## PF3D7_1015400 (RecQ mediated genome instability protein 1 OB-fold domain-containing protein) in Plasmodium falciparum

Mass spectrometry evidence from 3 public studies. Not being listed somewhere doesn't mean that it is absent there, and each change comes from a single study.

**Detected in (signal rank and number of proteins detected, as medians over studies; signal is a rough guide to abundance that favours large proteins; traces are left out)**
gametocytes | rank 2600 of 4300 (1 study)
cultured cells | rank 2600 of 4100 (1 study)
asexual blood stage (Plasmodium falciparum with Homo sapiens) | rank 3700 of 5900 (1 study)

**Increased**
GID2 knockout vs wild type — Plasmodium falciparum parasites in cultured human red blood cells, whole cell lysate — 1.8× (n=5)

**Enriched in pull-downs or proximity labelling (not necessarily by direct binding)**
SPM3-BirA*-GFP pull-down vs parental control pull-down — streptavidin pull-downs from Plasmodium falciparum 3D7-iGP stage III gametocytes grown in human erythrocytes — 2× (n=3)